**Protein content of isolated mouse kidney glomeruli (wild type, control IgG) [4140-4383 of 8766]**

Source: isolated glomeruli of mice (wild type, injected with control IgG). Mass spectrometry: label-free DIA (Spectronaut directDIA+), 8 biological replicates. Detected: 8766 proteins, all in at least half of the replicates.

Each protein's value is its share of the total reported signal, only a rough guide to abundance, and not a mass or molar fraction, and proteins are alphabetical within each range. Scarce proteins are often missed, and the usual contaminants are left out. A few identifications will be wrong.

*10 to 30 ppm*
- ATP-binding cassette sub-family A member 7 (Abca7)
- Palmitoyl-protein thioesterase ABHD10, mitochondrial (Abhd10)
- (Lyso)-N-acylphosphatidylethanolamine lipase (Abhd4)
- Activin receptor type-1-like (Acvrl1)
- 1-acyl-sn-glycerol-3-phosphate acyltransferase beta (Agpat2)
- Ferroptosis suppressor protein 1 (Aifm2)
- RAC-gamma serine/threonine-protein kinase (Akt3)
- Dol-P-Glc:Glc(2)Man(9)GlcNAc(2)-PP-Dol alpha-1,2-glucosyltransferase (Alg10b)
- Dol-P-Man:Man(7)GlcNAc(2)-PP-Dol alpha-1,6-mannosyltransferase (Alg12)
- Angiomotin (Amot)
- Anaphase-promoting complex subunit 4 (Anapc4)
- Anaphase-promoting complex subunit 7 (Anapc7)
- Ankyrin repeat and MYND domain-containing protein 2 (Ankmy2)
- Apolipoprotein A-IV (Apoa4)
- Cotranscriptional regulator ARB2A (Arb2a)
- Rho guanine nucleotide exchange factor 10 (Arhgef10)
- Rho guanine nucleotide exchange factor 40 (Arhgef40)
- Armadillo repeat-containing protein 6 (Armc6)
- Armadillo repeat-containing protein 8 (Armc8)
- Ubiquitin-like modifier-activating enzyme ATG7 (Atg7)
- Phospholipid-transporting ATPase IC (Atp8b1)
- Lipid droplet-regulating VLDL assembly factor AUP1 (Aup1)
- Branched-chain alpha-ketoacid dehydrogenase kinase (Bckdk)
- Bcl-2-like protein 13 (Bcl2l13)
- Bromodomain-containing protein 1 (Brd1)
- Bromodomain-containing protein 2 (Brd2)
- BSD domain-containing protein 1 (Bsdc1)
- Complement component C8 beta chain (C8b)
- Carbonic anhydrase 13 (Ca13)
- Coiled-coil domain-containing protein 127 (Ccdc127)
- Coiled-coil domain-containing protein 9 (Ccdc9)
- CUGBP Elav-like family member 1 (Celf1)
- Cilia- and flagella-associated protein 418 (Cfap418)
- Probable cytosolic iron-sulfur protein assembly protein CIAO1 (Ciao1)
- Anamorsin (Ciapin1)
- C-type lectin domain family 14 member A (Clec14a)
- Carboxypeptidase N catalytic chain (Cpn1)
- Carboxypeptidase N subunit 2 (Cpn2)
- Cysteine-rich PDZ-binding protein (Cript)
- Alpha-crystallin B chain (Cryab)
- Ketimine reductase mu-crystallin (Crym)
- CST complex subunit CTC1 (Ctc1)
- CTD small phosphatase-like protein 2 (Ctdspl2)
- RNA polymerase-associated protein CTR9 homolog (Ctr9)
- Cathepsin O (Ctso)
- Cullin-7 (Cul7)
- Disabled homolog 2-interacting protein (Dab2ip)
- Lariat debranching enzyme (Dbr1)
- Sphingolipid delta(4)-desaturase DES1 (Degs1)
- DNA fragmentation factor subunit alpha (Dffa)
- Dihydrofolate reductase (Dhfr)
- RNA helicase (Dhx16)
- Dimethyladenosine transferase (Dimt1)
- Dual serine/threonine and tyrosine protein kinase (Dstyk)
- Dystrobrevin alpha (Dtna)
- Dynein light chain roadblock-type 1 (Dynlrb1)
- EH domain-binding protein 1-like protein 1 (Ehbp1l1)
- Eukaryotic translation initiation factor 2 subunit 3, Y-linked (Eif2s3y)
- Zinc phosphodiesterase ELAC protein 2 (Elac2)
- Very long chain fatty acid elongase 5 (Elovl5)
- Epidermal growth factor receptor kinase substrate 8-like protein 2 (Eps8l2)
- Transcription factor ETV6 (Etv6)
- Tissue factor (F3)
- Leucine repeat adapter protein 25 (Fam89b)
- rRNA-processing protein FCF1 homolog (Fcf1)
- Tyrosine-protein kinase FRK (Frk)
- FXYD domain-containing ion transport regulator 5 (Fxyd5)
- FYVE and coiled-coil domain-containing protein 1 (Fyco1)
- GA-binding protein subunit beta-1 (Gabpb1)
- Neutral alpha-glucosidase C (Ganc)
- Transcriptional repressor p66 alpha (Gatad2a)
- 2-amino-3-ketobutyrate coenzyme A ligase, mitochondrial (Gcat)
- Glycosylated lysosomal membrane protein (Glmp)
- Glycine N-acyltransferase-like protein (Gm4952)
- Guanine nucleotide-binding protein G(z) subunit alpha (Gnaz)
- Glycogen synthase kinase-3 alpha (Gsk3a)
- Eukaryotic peptide chain release factor GTP-binding subunit ERF3A (Gspt1)
- Glutathione S-transferase A3 (Gsta3)
- E3 ubiquitin-protein ligase HACE1 (Hace1)
- Hyaluronan and proteoglycan link protein 1 (Hapln1)
- HEAT repeat-containing protein 5B (Heatr5b)
- Protein HEG homolog 1 (Heg1)
- Porphobilinogen deaminase (Hmbs)
- Histidine-rich glycoprotein (Hrg)
- Iron-sulfur cluster co-chaperone protein HscB (Hscb)
- 11-beta-hydroxysteroid dehydrogenase type 2 (Hsd11b2)
- Heat shock 70 kDa protein 14 (Hspa14)
- Heat shock 70 kDa protein 1-like (Hspa1l)
- Hyccin 2 (Hycc2)
- Iduronate 2-sulfatase (Ids)
- Antiviral innate immune response effector IFIT1 (Ifit1)
- Interferon-induced protein with tetratricopeptide repeats 3 (Ifit3)
- Immunoglobulin heavy variable V10-3 (Ighv10-3)
- Immunoglobulin kappa chain variable 19-93 (Igkv19-93)
- Interleukin-1 receptor accessory protein (Il1rap)
- Integrator complex subunit 1 (Ints1)
- Integrator complex subunit 3 (Ints3)
- Integrin alpha-IIb (Itga2b)
- Integral membrane protein 2C (Itm2c)
- Lysine-specific demethylase 3B (Kdm3b)
- Kynurenine 3-monooxygenase (Kmo)
- Kinase suppressor of Ras 1 (Ksr1)
- Lipid droplet-associated hydrolase (Ldah)
- Hormone-sensitive lipase (Lipe)
- G-protein coupled receptor-associated protein LMBRD2 (Lmbrd2)
- Leiomodin-1 (Lmod1)
- Endoplasmic reticulum junction formation protein lunapark (Lnpk)
- U6 snRNA-associated Sm-like protein LSm4 (Lsm4)
- Lysophospholipase-like protein 1 (Lyplal1)
- Mannosyl-oligosaccharide 1,2-alpha-mannosidase IA (Man1a1)
- Mitogen-activated protein kinase kinase kinase 2 (Map3k2)
- Mitogen-activated protein kinase kinase kinase 5 (Map3k5)
- Mitogen-activated protein kinase kinase kinase kinase 5 (Map4k5)
- Mitogen-activated protein kinase 8 (Mapk8)
- MAP kinase-activated protein kinase 2 (Mapkapk2)
- Mediator of RNA polymerase II transcription subunit 24 (Med24)
- Molybdate-anion transporter (Mfsd5)
- Methylated-DNA--protein-cysteine methyltransferase (Mgmt)
- MICAL-like protein 1 (Micall1)
- Mesoderm induction early response protein 1 (Mier1)
- Large ribosomal subunit protein bL12m (Mrpl12)
- Large ribosomal subunit protein mL43 (Mrpl43)
- Large ribosomal subunit protein mL44 (Mrpl44)
- Large ribosomal subunit protein mL45 (Mrpl45)
- Small ribosomal subunit protein bS6m (Mrps6)
- Myosin regulatory light chain 2, ventricular/cardiac muscle isoform (Myl2)
- Nicotinate phosphoribosyltransferase (Naprt)
- Asparaginyl-tRNA synthetase (Nars2)
- Arylamine N-acetyltransferase 2 (Nat2)
- N-acetyltransferase 8F1 (Nat8f1)
- NADH dehydrogenase [ubiquinone] 1 alpha subcomplex subunit 2 (Ndufa2)
- Sialidase-1 (Neu1)
- NKAP domain containing 1 (Nkapd1)
- Nitric oxide synthase-interacting protein (Nosip)
- Nuclear receptor-binding protein (Nrbp1)
- 7-methylguanosine phosphate-specific 5'-nucleotidase (Nt5c3b)
- Nucleobindin-2 (Nucb2)
- Nuclear ubiquitous casein and cyclin-dependent kinase substrate 1 (Nucks1)
- Uridine diphosphate glucose pyrophosphatase NUDT14 (Nudt14)
- U8 snoRNA-decapping enzyme (Nudt16)
- ADP-ribose glycohydrolase OARD1 (Oard1)
- 2'-5'-oligoadenylate synthase 1A (Oas1a)
- Ig kappa chain V-V region HP 124E1 (P01647)
- Ig heavy chain V regions TEPC 15/S107/HPCM1/HPCM2/HPCM3 (P01787)
- Prolyl 3-hydroxylase 1 (P3h1)
- Pterin-4-alpha-carbinolamine dehydratase 2 (Pcbd2)
- Retinal rod rhodopsin-sensitive cGMP 3',5'-cyclic phosphodiesterase subunit delta (Pde6d)
- High affinity cAMP-specific and IBMX-insensitive 3',5'-cyclic phosphodiesterase 8A (Pde8a)
- PDZ and LIM domain protein 4 (Pdlim4)
- PDZ domain-containing protein 8 (Pdzd8)
- Phosphoacetylglucosamine mutase (Pgm3)
- Phosphorylated adapter RNA export protein (Phax)
- Phytanoyl-CoA dioxygenase, peroxisomal (Phyh)
- Phosphatidylinositol 4-kinase type 2-alpha (Pi4k2a)
- PIH1 domain-containing protein 1 (Pih1d1)
- Phosphatidylinositol 4,5-bisphosphate 3-kinase catalytic subunit alpha isoform (Pik3ca)
- Phospholipase A and acyltransferase 3 (Plaat3)
- Pleckstrin homology domain-containing family H member 3 (Plekhh3)
- DNA polymerase beta (Polb)
- DNA polymerase epsilon catalytic subunit A (Pole)
- DNA-directed RNA polymerase II subunit RPB9 (Polr2i)
- Protein phosphatase 1B (Ppm1b)
- Serine/threonine-protein phosphatase 4 regulatory subunit 2 (Ppp4r2)
- Prostaglandin E2 receptor EP4 subtype (Ptger4)
- Phosphatidylglycerophosphatase and protein-tyrosine phosphatase 1 (Ptpmt1)
- Tyrosine-protein phosphatase non-receptor type 6 (Ptpn6)
- Receptor-type tyrosine-protein phosphatase kappa (Ptprk)
- Parvalbumin alpha (Pvalb)
- Uncharacterized protein FLJ45252 homolog (Q6PIU9)
- Ras-related protein Rab-34 (Rab34)
- Rap guanine nucleotide exchange factor 4 (Rapgef4)
- RNA-binding motif protein, X-linked 2 (Rbmx2)
- Retinol-binding protein 1 (Rbp1)
- REST corepressor 1 (Rcor1)
- Retinol dehydrogenase 13 (Rdh13)
- Cis-retinol/androgen dehydrogenase type 3 (Rdh9)
- RAB11-binding protein RELCH (Relch)
- RELT-like protein 1 (Rell1)
- Protein RER1 (Rer1)
- Replication factor C subunit 2 (Rfc2)
- Ral guanine nucleotide dissociation stimulator-like 1 (Rgl1)
- Rapamycin-insensitive companion of mTOR (Rictor)
- Receptor-interacting serine/threonine-protein kinase 3 (Ripk3)
- E3 ubiquitin-protein ligase RNF31 (Rnf31)
- Aminopeptidase RNPEPL1 (Rnpepl1)
- Roundabout homolog 1 (Robo1)
- Tyrosine-protein kinase transmembrane receptor ROR2 (Ror2)
- Ribosome production factor 1 (Rpf1)
- Ribose-5-phosphate isomerase (Rpia)
- Remodeling and spacing factor 1 (Rsf1)
- RUS family member 1 (Rusf1)
- SCY1-like protein 2 (Scyl2)
- 45 kDa calcium-binding protein (Sdf4)
- Solute carrier family 22 member 3 (Slc22a3)
- Mitochondrial ornithine transporter 1 (Slc25a15)
- Solute carrier family 25 member 35 (Slc25a35)
- Solute carrier family 25 member 36 (Slc25a36)
- Solute carrier family 2, facilitated glucose transporter member 2 (Slc2a2)
- Zinc transporter ZIP10 (Slc39a10)
- Anion exchange protein 2 (Slc4a2)
- Solute carrier family 22 member 18 (Slc67a1)
- SWI/SNF-related matrix-associated actin-dependent regulator of chromatin subfamily D member 1 (Smarcd1)
- Essential MCU regulator, mitochondrial (Smdt1)
- Single-strand selective monofunctional uracil DNA glycosylase (Smug1)
- CMP-N-acetylneuraminate-beta-galactosamide-alpha-2,3-sialyltransferase 2 (St3gal2)
- Stromal interaction molecule 2 (Stim2)
- ATP-dependent RNA helicase SUPV3L1, mitochondrial (Supv3l1)
- Phosphatidate cytidylyltransferase, mitochondrial (Tamm41)
- Tax1-binding protein 3 (Tax1bp3)
- TBC1 domain family member 23 (Tbc1d23)
- TRPM8 channel-associated factor 2 (Tcaf2)
- V-type proton ATPase subunit a (Tcirg1)
- Alpha-tectorin (Tecta)
- THO complex subunit 5 homolog (Thoc5)
- tRNA (guanine(6)-N(2))-methyltransferase THUMP3 (Thumpd3)
- Thymidine kinase 2, mitochondrial (Tk2)
- Transmembrane protein 176B (Tmem176b)
- Transmembrane protein 204 (Tmem204)
- Mitochondrial import receptor subunit TOM40 homolog (Tomm40)
- TraB domain-containing protein (Trabd)
- Tumor necrosis factor receptor type 1-associated DEATH domain protein (Tradd)
- E3 ubiquitin-protein ligase TRIM47 (Trim47)
- tRNA (guanine(26)-N(2))-dimethyltransferase (Trmt1)
- U5 small nuclear ribonucleoprotein TSSC4 (Tssc4)
- Non-receptor tyrosine-protein kinase TYK2 (Tyk2)
- (E3-independent) E2 ubiquitin-conjugating enzyme UBE2O (Ube2o)
- UDP-glucose 6-dehydrogenase (Ugdh)
- Ubiquinol-cytochrome c reductase complex assembly factor 2 (Uqcc2)
- Nucleolar pre-ribosomal-associated protein 1 (Urb1)
- Ubiquitin carboxyl-terminal hydrolase 10 (Usp10)
- UV radiation resistance-associated protein (Uvrag)
- Vacuolar protein sorting 13D (Vps13d)
- Vesicle transport through interaction with t-SNAREs homolog 1A (Vti1a)
- WD repeat domain 36 (Wdr36)
- WD repeat-containing protein 7 (Wdr7)
- WD repeat-containing protein 81 (Wdr81)
- Pre-mRNA-splicing regulator WTAP (Wtap)
- Zinc finger CCCH domain-containing protein 14 (Zc3h14)
- Zinc finger CCCH domain-containing protein 15 (Zc3h15)
- Zinc finger FYVE domain-containing protein 21 (Zfyve21)
- Zinc fingers and homeoboxes protein 2 (Zhx2)
- Zinc finger protein 330 (Znf330)
- Zinc finger protein 706 (Znf706)
- U2 small nuclear ribonucleoprotein auxiliary factor 35 kDa subunit-related protein 2-like (Zrsr2-ps1)